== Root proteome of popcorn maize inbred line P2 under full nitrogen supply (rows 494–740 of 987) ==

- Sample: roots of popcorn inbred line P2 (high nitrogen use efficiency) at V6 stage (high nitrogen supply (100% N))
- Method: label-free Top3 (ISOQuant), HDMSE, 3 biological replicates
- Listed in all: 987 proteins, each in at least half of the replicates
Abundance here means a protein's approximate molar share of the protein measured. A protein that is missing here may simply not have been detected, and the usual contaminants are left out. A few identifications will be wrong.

gene_name,protein,share (%)
LOC103643317,Aminopeptidase,0.057
LOC100282190,Pyrophosphate--fructose 6-phosphate 1-phosphotransferase subunit beta,0.057
LOC100282392,GroES-like zinc-binding alcohol dehydrogenase family protein,0.057
LOC103639290,Calcium pump3,0.056
GLSF,"Ferredoxin-dependent glutamate synthase, chloroplastic",0.056
LOC123689090,Peroxidase,0.056
LOC100383873,Cullin-associated NEDD8-dissociated protein 1,0.056
LOC541810,Coatomer subunit delta,0.056
LOC100216593,Eukaryotic translation initiation factor 3 subunit B,0.056
LOC100282052,Glutaredoxin-dependent peroxiredoxin,0.055
LOC542334,"Adenylosuccinate synthetase, chloroplastic",0.055
LOC100285685,Purple acid phosphatase,0.055
LOC732729,protein-serine/threonine phosphatase,0.055
LOC100282612,PCI domain-containing protein,0.055
LOC100283088,Glycosyltransferase,0.055
LOC100273454,Enoyl reductase (ER) domain-containing protein,0.055
LOC100282399,Aspartic proteinase oryzasin-1,0.055
LOC103654691,3-hydroxybutyryl-CoA epimerase,0.055
LOC100282529,Dirigent protein,0.055
LOC103645585,Translational activator GCN1,0.055
LOC100285661,Acyl-coenzyme A oxidase,0.054
LOC100283889,Pyruvate dehydrogenase E1 component subunit alpha,0.054
LOC100217171,60S ribosomal protein L34,0.054
LOC100193258,60S ribosomal protein L27,0.054
LOC100216993,Rhomboid-like protein 19,0.054
LOC100191650,Vesicle-associated membrane protein 726,0.054
LOC103653136,L-gulonolactone oxidase,0.054
IDI2,Methylthioribose-1-phosphate isomerase,0.054
LOC100279926,Shepherd-like1,0.053
LOC542395,Tubulin alpha chain,0.053
LOC100280420,Ketose-bisphosphate aldolase class-II family protein,0.053
LOC100282748,aldehyde dehydrogenase (NAD(+)),0.053
LOC103633483,Peroxidase,0.053
LOC100282862,"30S ribosomal protein S4, chloroplastic",0.052
LOC100286342,Proteasome subunit beta,0.052
LOC100191362,Reticulon-like protein,0.052
LOC100273121,Carboxypeptidase,0.052
LOC100193148,5'-methylthioadenosine/S-adenosylhomocysteine nucleosidase 2,0.052
LOC103630277,Importin subunit beta-1-like,0.052
LOC100191841,Isocitrate dehydrogenase,0.052
ERD6,Sugar transporter ERD6-like 6,0.052
ZEAMMB73_Zm00001d048091,ATP synthase subunit gamma,0.052
LOC100281891,Glycosyltransferase,0.052
LOC103642057,Protein kinase domain-containing protein,0.052
LOC100282199,Chorismate synthase,0.051
LOC100280177,"30S ribosomal protein S8, chloroplastic",0.051
LOC100272868,Putative cinnamyl alcohol dehydrogenase 6,0.051
LOC100283901,Ras-related protein RABH1b,0.051
LOC103643996,Aluminum induced protein with YGL and LRDR motifs,0.051
PER1,Peroxidase 1,0.05
LOC100273405,Elongation factor Tu,0.05
LOC100272855,T-complex protein 1 subunit eta,0.05
LOC103632841,Mitochondrial phosphate carrier protein 2 mitochondrial,0.05
LOC100193424,Nicotianamine aminotransferase1,0.05
LOC100383424,TIM-barrel signal transduction protein,0.05
LOC100192878,60S ribosomal protein L18,0.05
LOC100381760,ATP citrate synthase,0.05
LOC732806,Restorer of fertility2,0.049
LOC100280823,Triose phosphate isomerase5,0.049
LOC103629444,Zinc finger (C3HC4-type RING finger) family protein,0.049
LOC100286168,"Stromal 70 kDa heat shock-related protein, chloroplastic",0.049
LOC100272685,Translocon-associated protein subunit beta,0.049
LOC100502498,H/ACA ribonucleoprotein complex subunit 4,0.049
LOC100194303,RRM domain-containing protein,0.049
LOC100279917,3-oxoacyl-[acyl-carrier-protein] synthase,0.049
LOC100501719,Dihydrolipoyl dehydrogenase,0.049
LOC100282286,Oligosaccharide transporter,0.048
LOC100282071,Equilibrative nucleoside transporter,0.048
LOC100192909,Coatomer subunit alpha,0.048
LOC100192721,NTP_transferase domain-containing protein,0.048
LOC100217298,Aldose 1-epimerase,0.048
LOC542698,Iso_dh domain-containing protein,0.048
LOC100285374,Heat shock 70 kDa protein,0.048
LOC100279332,Aminomethyltransferase,0.047
LOC100274499,GroES-like zinc-binding alcohol dehydrogenase family protein,0.047
A0A804PIP4,Guanosine nucleotide diphosphate dissociation inhibitor,0.047
LOC100272866,PABS domain-containing protein,0.047
LOC100280993,60S ribosomal protein L9,0.047
LOC103632349,Long-chain-fatty-acid--CoA ligase,0.047
ZEAMMB73_Zm00001d039748,Pollen Ole e 1 allergen and extensin family protein,0.047
LOC100273645,60S ribosomal protein L13,0.047
LOC100501536,Heat shock 70 kDa protein,0.047
LOC100384351,Coatomer subunit alpha,0.047
LOC100281346,Protein kinase domain-containing protein,0.047
ZEAMMB73_Zm00001d028426,40S ribosomal protein S20-1,0.046
CGTb,Glycosyltransferase,0.046
LOC100281978,Transmembrane 9 superfamily member,0.046
LOC100279205,Tyrosine aminotransferase,0.046
LOC103644157,Aldehyde oxidase4,0.046
LOC100273202,Carboxypeptidase,0.046
LOC103627063,Monosaccharide-sensing protein 2,0.046
A0A804LYW0,Nucleolin 1-like,0.045
LOC100217217,thioredoxin-dependent peroxiredoxin,0.045
LOC100191806,Proteasome subunit beta,0.045
LOC100191283,Tyrosine aminotransferase,0.045
LOC100284902,3-isopropylmalate dehydratase,0.045
LOC100382688,SEC12-like protein 1,0.045
LOC100280285,Pectinesterase,0.045
LOC100279855,HP domain-containing protein,0.045
ZEAMMB73_Zm00001d034914,Protein EXPORTIN 1A,0.045
LOC100285894,PEROXIDASE_4 domain-containing protein,0.044
LOC100278140,Mitochondrial Rho GTPase,0.044
LOC103654563,Protein TPLATE,0.044
LOC103654182,Nudix hydrolase 3,0.044
LOC103625973,Heat shock 70 kDa protein 6 chloroplastic,0.044
P80608,Cysteine synthase,0.044
LOC100285409,ABC transmembrane type-1 domain-containing protein,0.044
LOC103633479,Peroxidase,0.044
LOC100383452,Protein kinase domain-containing protein,0.043
LOC103627523,tripeptidyl-peptidase II,0.043
LOC100273774,isoleucine--tRNA ligase,0.043
LOC100285908,4-coumarate--CoA ligase,0.043
LOC100279274,Protein kinase domain-containing protein,0.043
LOC100285927,Auxin-responsive family protein,0.043
LOC542483,Pyruvate dehydrogenase E1 component subunit beta,0.043
LOC103649816,Shikimate O-hydroxycinnamoyltransferase,0.043
CPK2,Calcium-dependent protein kinase 2,0.043
LOC100193477,T-complex protein 1 subunit zeta,0.043
ZEAMMB73_Zm00001d009948,Heat shock 70 kDa protein 14,0.043
ZEAMMB73_Zm00001d002853,Putative beta-D-xylosidase 6,0.042
LOC100282671,T-complex protein 1 subunit epsilon,0.042
ZEAMMB73_Zm00001d036328,oxoglutarate dehydrogenase (succinyl-transferring),0.042
LOC100272352,3-oxo-Delta(45)-steroid 5-beta-reductase,0.042
LOC100382413,Actin-interacting protein 1-2,0.042
LOC100282567,Eukaryotic translation initiation factor 6,0.042
LOC100382060,Vesicle-fusing ATPase,0.042
LOC103639126,Beta-adaptin-like protein,0.042
ZEAMMB73_Zm00001d049351,3-hydroxyacyl-[acyl-carrier-protein] dehydratase,0.042
LOC541944,formate--tetrahydrofolate ligase,0.041
LOC103640626,Cationic amino acid transporter 4 vacuolar,0.041
LOC100502086,Tubulin beta chain,0.041
LOC103639131,Nop domain-containing protein,0.041
LOC103626513,Translationally controlled tumor1,0.041
LOC100272422,Cleavage and polyadenylation specificity factor (CPSF) A subunit protein,0.041
LOC100278478,Sucrose synthase,0.041
LOC100193890,non-reducing end alpha-L-arabinofuranosidase,0.041
LOC100273579,Phenylalanine ammonia-lyase,0.041
LOC100502115,Coatomer subunit alpha,0.04
ZEAMMB73_Zm00001d038776,Putative mitochondrial-processing peptidase subunit alpha-2 chloroplastic/mitochondrial,0.04
A0A804U708,Guanosine nucleotide diphosphate dissociation inhibitor,0.04
LOC103653975,Protein CROWDED NUCLEI 1,0.04
LOC100273952,Pept_C1 domain-containing protein,0.04
LOC542328,H(+)-exporting diphosphatase,0.04
LOC100273206,Early nodulin-like protein 9,0.04
LOC542319,acetyl-CoA carboxylase,0.04
LOC100384739,Putative nucleolar protein 5-1,0.039
LOC100283821,Hsp20/alpha crystallin family protein,0.039
LOC100381984,Importin subunit beta-1,0.039
LOC100273471,RNA-binding (RRM/RBD/RNP motifs) family protein,0.039
A0A804Q5I4,14_3_3 domain-containing protein,0.039
LOC100280631,SERPIN domain-containing protein,0.039
LOC100304392,Cation/H(+) antiporter 19,0.039
LOC100381648,Transmembrane 9 superfamily member,0.039
LOC100272801,Trans-cinnamate 4-monooxygenase,0.039
LOC100192903,Splicing factor U2af large subunit,0.039
LOC100273989,Peroxidase,0.039
LOC100383599,Dihydrolipoyl dehydrogenase,0.039
LOC100382424,Acyl-coenzyme A oxidase,0.039
LOC103635254,Peroxidase,0.039
PDIL2-1,Protein disulfide isomerase,0.039
LOC100382290,Tubulin beta chain,0.038
LOC100383977,Coatomer subunit beta',0.038
A0A804P6R5,Methylenetetrahydrofolate reductase,0.038
RAB15,"Glycine-rich RNA-binding, abscisic acid-inducible protein",0.038
LOC100274265,dihydropyrimidine dehydrogenase (NADP(+)),0.038
LOC103632974,Proteasome subunit beta type-1,0.038
LOC100502035,Polyadenylate-binding protein,0.038
LOC100282094,Laccase,0.038
A0A804MJS2,Protein TPLATE,0.038
LOC100191668,RHOMBOID-like protein,0.038
LOC542364,Alcohol dehydrogenase 2,0.038
LOC100191320,CCT-beta,0.038
LOC100281960,60S ribosomal protein L12,0.038
LOC103627215,TUDOR-SN protein 1,0.038
LOC541781,Acetyltransferase component of pyruvate dehydrogenase complex,0.038
LOC542726,Ribosomal_S13_N domain-containing protein,0.038
LOC103626016,threonine--tRNA ligase,0.038
LOC100276330,Alba domain-containing protein,0.038
LOC100193672,60S ribosomal protein L33-B,0.038
LOC103644387,"1,3-beta-glucan synthase",0.037
LOC100281372,Mitochondrial outer membrane protein porin 6,0.037
LOC100272475,Eukaryotic translation initiation factor 3 subunit C,0.037
LOC100285211,UDP-arabinopyranose mutase,0.037
LOC100285961,T-complex protein 1 subunit gamma,0.037
LOC542627,PHB domain-containing protein,0.037
LOC100280325,"GDP-mannose 3,5-epimerase 2 isoform 1",0.037
LOC100273126,Diaminopimelate decarboxylase,0.037
LOC103631647,60S ribosomal protein L5-1,0.037
LOC100274106,argininosuccinate synthase,0.037
LOC100275493,carbonic anhydrase,0.037
Bx8,DIMBOA UDP-glucosyltransferase BX8,0.036
LOC100285313,Glycine-rich RNA-binding protein 7,0.036
LOC100381988,Importin N-terminal domain-containing protein,0.036
LOC100282592,Co-chaperone protein p23,0.036
LOC100285577,Peroxidase,0.036
LOC541990,glutathione transferase,0.036
LOC100272402,proline--tRNA ligase,0.036
A0A804P8K4,C-CAP/cofactor C-like domain-containing protein,0.036
LOC100280568,Actin-depolymerizing factor 10,0.036
LOC103651028,Putative mediator of RNA polymerase II transcription subunit 37c,0.036
LOC103629445,VWFA domain-containing protein,0.036
LOC100282918,40S ribosomal protein SA,0.036
LOC103625729,DPP6 N-terminal domain-like protein,0.036
LOC100273789,HP domain-containing protein,0.036
LOC100282254,60S ribosomal protein L13,0.036
LOC100382295,UTP--glucose-1-phosphate uridylyltransferase,0.036
LOC103635817,Phosphoglycerate kinase,0.036
LOC100381598,Transmembrane CLPTM1 family protein,0.036
LOC100193522,glycerol kinase,0.035
LOC100283742,Thioredoxin-disulfide reductase,0.035
LOC100280377,LysM domain-containing GPI-anchored protein 2,0.035
LOC100281695,3-hydroxybutyryl-CoA epimerase,0.035
LOC100383323,Peroxidase,0.035
LOC100285568,4-coumarate--CoA ligase,0.035
LOC100274092,Dolichyl-diphosphooligosaccharide--protein glycosyltransferase 48 kDa subunit,0.035
LOC100193140,Proteasome subunit alpha type,0.035
aoc2,allene-oxide cyclase,0.035
LOC778431,Delta-1-pyrroline-5-carboxylate synthase,0.035
LOC100193561,O-methyltransferase ZRP4,0.035
A0A804LU49,60S ribosomal protein L7a,0.035
LOC542389,ADP/ATP translocase,0.035
LOC100384793,alanine transaminase,0.034
LOC100280714,3-oxoacyl-[acyl-carrier-protein] synthase III chloroplastic,0.034
LOC542172,GTP-binding protein SAR1A,0.034
LOC100272829,PALP domain-containing protein,0.034
LOC100286294,40S ribosomal protein S14,0.034
LOC103629842,FAD-binding PCMH-type domain-containing protein,0.034
LOC100274496,ATP binding protein,0.034
LOC606414,Protein disulfide-isomerase,0.034
LOC542519,peptidylprolyl isomerase,0.034
LOC100126542,H(+)-exporting diphosphatase,0.034
LOC100383058,SEC7 domain-containing protein,0.034
LOC100382844,Gamma carbonic anhydrase 2 mitochondrial,0.034
LOC100193342,Transmembrane 9 superfamily member,0.033
LOC100283101,60S ribosomal protein L18a,0.033
nad5,NADH-ubiquinone oxidoreductase chain 5,0.033
LOC100279283,Sucrose hydrolase,0.033
LOC100194158,Protein transport protein Sec24-like,0.033
LOC100192758,ATP binding protein,0.033
LOC100280242,Peptidase_M1 domain-containing protein,0.033
LOC100192105,Peroxidase,0.033
LOC100272519,Dihydrolipoamide acetyltransferase component of pyruvate dehydrogenase complex,0.033
LOC100191520,"Mitochondrial-processing peptidase subunit beta, mitochondrial",0.033
TUBB1,Tubulin beta-1 chain,0.033
LOC100191612,60S ribosomal protein L6,0.033
LOC100502065,Fiber protein Fb34,0.033
LOC100284317,Glucose-6-phosphate 1-dehydrogenase,0.033